Title: rplB – Large ribosomal subunit protein uL2, Cupriavidus metallidurans

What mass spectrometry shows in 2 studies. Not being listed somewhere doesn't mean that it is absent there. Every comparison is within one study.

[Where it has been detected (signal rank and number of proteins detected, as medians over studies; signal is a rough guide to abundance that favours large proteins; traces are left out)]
- cultured cells | no. 220 of 1900 (2 studies, 170 to 260)

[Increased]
- Cupriavidus metallidurans CH34 cells in mineral water | copper ions (3 days) vs untreated | 2.2-fold (n=3)
- Cupriavidus metallidurans CH34 cells in mineral water | copper ions (4 days) vs untreated | 2.4-fold (n=3)